Title: MSN2 Zinc finger protein MSN2 in Saccharomyces cerevisiae [P33748]

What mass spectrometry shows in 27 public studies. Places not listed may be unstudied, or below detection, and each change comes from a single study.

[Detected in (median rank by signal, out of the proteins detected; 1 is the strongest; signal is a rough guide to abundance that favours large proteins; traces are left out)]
* cultured cells  #2300 of 4000 (19 studies, middle half 2300 to 2600)

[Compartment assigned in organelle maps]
* cytosol  yeast cells

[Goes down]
* Zeocin vs untreated, in wild-type cells [chromatin fraction of alpha-factor G1-arrested Saccharomyces cerevisiae cells]: 1.4-fold (n=3)
* Hsf1 depletion with Msn2/Msn4 deletion vs wild type, at 42 °C for 60 min [Saccharomyces cerevisiae cells]: quantified only in WT soluble 42C (n=3)
* 2 h glycerol at 37°C vs glucose, wild type [Saccharomyces cerevisiae BY4741 cells]: 2-fold (n=4)

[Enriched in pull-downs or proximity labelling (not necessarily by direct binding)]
* eGFP-Atg8 pull-down (Ede1 AIM mutant) vs untagged control [anti-GFP pull-downs from rapamycin-treated Saccharomyces cerevisiae cells]: 2.3-fold (n=4)
* Tpk1-TurboID pull-down vs wild type without TurboID [streptavidin pull-downs from Saccharomyces cerevisiae cells]: 4.8-fold (n=2)
* Tpk2-TurboID pull-down vs wild type without TurboID [streptavidin pull-downs from Saccharomyces cerevisiae cells]: 16-fold (n=2)
* TurboID-V5-Rts3 vs TurboID-V5-Envy [streptavidin pull-downs from biotin-labelled Saccharomyces cerevisiae cells treated with rapamycin (200 ng/ml, 30 min)]: quantified only in TurboID-Rts3 (n=3)

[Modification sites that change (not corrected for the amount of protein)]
* S110 phosphorylation (P33748): rapamycin for 1 h vs untreated, in npr1 deletion cells [Saccharomyces cerevisiae cells grown in synthetic dextrose complete medium]: 2.6-fold higher (n=3)
* S201 phosphorylation (P33748): nitrogen starvation vs exponential growth, wild type [Saccharomyces cerevisiae wild-type cells grown in synthetic dextrose complete medium]: 1.6-fold higher (n=6)
* S201 phosphorylation (P33748): starvation vs exponential growth [Saccharomyces cerevisiae BY4741 cells]: quantified only in Exponential (n=2)
* S208 phosphorylation (P33748): 8 days of starvation vs exponential growth, both untreated [Saccharomyces cerevisiae cells grown in SD medium]: 6.5-fold lower (n=3)
* S288 phosphorylation (P33748): starvation vs exponential growth [Saccharomyces cerevisiae BY4741 cells]: 8.4-fold lower (n=2)
* S304 phosphorylation (P33748): 8 days of starvation vs exponential growth, both untreated [Saccharomyces cerevisiae cells grown in SD medium]: 3-fold higher (n=3)
* S304 phosphorylation (P33748): nitrogen starvation vs exponential growth, wild type [Saccharomyces cerevisiae wild-type cells grown in synthetic dextrose complete medium]: 1.6-fold higher (n=6)
* S398 phosphorylation (P33748): rapamycin for 1 h vs untreated, in npr1 deletion cells [Saccharomyces cerevisiae cells grown in synthetic dextrose complete medium]: 2.2-fold lower (n=3)
* S398 phosphorylation (P33748): nitrogen starvation vs exponential growth, wild type [Saccharomyces cerevisiae wild-type cells grown in synthetic dextrose complete medium]: 1.9-fold lower (n=6)
* S428 phosphorylation (P33748): rapamycin for 1 h vs untreated, in npr1 deletion cells [Saccharomyces cerevisiae cells grown in synthetic dextrose complete medium]: 1.6-fold higher (n=3)
* S432 phosphorylation (P33748): nitrogen starvation vs exponential growth, wild type [Saccharomyces cerevisiae wild-type cells grown in synthetic dextrose complete medium]: 4.3-fold lower (n=6)
* S432 phosphorylation (P33748): starvation vs exponential growth [Saccharomyces cerevisiae BY4741 cells]: 13-fold higher (n=2)
* S451 phosphorylation (P33748): starvation vs exponential growth [Saccharomyces cerevisiae BY4741 cells]: 2.5-fold lower (n=2)
* S582 phosphorylation (P33748): nitrogen starvation vs exponential growth, wild type [Saccharomyces cerevisiae wild-type cells grown in synthetic dextrose complete medium]: 1.5-fold higher (n=6)
* S582 phosphorylation (P33748): starvation vs exponential growth [Saccharomyces cerevisiae BY4741 cells]: 2-fold lower (n=2)
* S625 phosphorylation (P33748): rapamycin for 1 h vs untreated, in npr1 deletion cells [Saccharomyces cerevisiae cells grown in synthetic dextrose complete medium]: 1.7-fold lower (n=3)
* S625 phosphorylation (P33748): nitrogen starvation vs exponential growth, wild type [Saccharomyces cerevisiae wild-type cells grown in synthetic dextrose complete medium]: 2.4-fold lower (n=6)
* S629 phosphorylation (P33748): rapamycin for 1 h vs untreated, in npr1 deletion cells [Saccharomyces cerevisiae cells grown in synthetic dextrose complete medium]: 1.6-fold lower (n=3)
* S629 phosphorylation (P33748): nitrogen starvation vs exponential growth, wild type [Saccharomyces cerevisiae wild-type cells grown in synthetic dextrose complete medium]: 2-fold lower (n=6)
* S632 phosphorylation (P33748): nitrogen starvation vs exponential growth, wild type [Saccharomyces cerevisiae wild-type cells grown in synthetic dextrose complete medium]: 4.5-fold higher (n=6)
* S632 phosphorylation (P33748): starvation vs exponential growth [Saccharomyces cerevisiae BY4741 cells]: 6.5-fold higher (n=2)
* S633 phosphorylation (P33748): PKA inhibitor vs untreated, in exponential growth [Saccharomyces cerevisiae cells grown in SD medium]: 4.7-fold lower (n=3)
* S633 phosphorylation (P33748): starvation vs exponential growth [Saccharomyces cerevisiae BY4741 cells]: 2.5-fold lower (n=2)
* S638 phosphorylation (P33748): nitrogen starvation vs exponential growth, wild type [Saccharomyces cerevisiae wild-type cells grown in synthetic dextrose complete medium]: 1.7-fold higher (n=6)
* T105 phosphorylation (P33748): rapamycin for 1 h vs untreated, in npr1 deletion cells [Saccharomyces cerevisiae cells grown in synthetic dextrose complete medium]: 1.8-fold higher (n=3)